## Pseudomonas aeruginosa PA14_13600 Putative binding protein component of ABC transpor [A0A0H2ZFK6]

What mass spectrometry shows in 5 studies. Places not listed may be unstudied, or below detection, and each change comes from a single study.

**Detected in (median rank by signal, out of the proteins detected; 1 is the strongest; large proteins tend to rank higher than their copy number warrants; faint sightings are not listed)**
* cultured cells | no. 1200 of 2700 (5 studies, 750 to 1600)
* pellicle biofilm | no. 1000 of 1800 (1 study)

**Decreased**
* nutrient-replete growth vs 48 h nitrogen starvation — Pseudomonas aeruginosa UCBPP-PA14 cells in MOPS minimal medium — 3.6x (n=4)